== Pseudomonas aeruginosa Putative acyl-CoA dehydrogenase (PA14_06640) ==

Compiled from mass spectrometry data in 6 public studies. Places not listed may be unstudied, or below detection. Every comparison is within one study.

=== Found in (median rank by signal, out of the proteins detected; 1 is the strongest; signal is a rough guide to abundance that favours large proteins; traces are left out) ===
* pellicle biofilm; #430 of 1800 (1 study)
* cultured cells; #1100 of 2700 (5 studies, 580 to 1700)

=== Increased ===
* 10 µM calprotectin vs untreated, in Pseudomonas aeruginosa PA14 cells grown in metal-replete chemically defined medium: 1.7-fold (n=5)
* transition to carbon starvation (immediately after switch) vs 48 h nitrogen starvation, in Pseudomonas aeruginosa UCBPP-PA14 cells in MOPS minimal medium: 2-fold (n=4)
* 24 h carbon starvation (after nitrogen starvation) vs 48 h nitrogen starvation, in Pseudomonas aeruginosa UCBPP-PA14 cells in MOPS minimal medium: 1.9-fold (n=4)
* nutrient-replete growth vs 48 h nitrogen starvation, in Pseudomonas aeruginosa UCBPP-PA14 cells in MOPS minimal medium: 1.7-fold (n=4)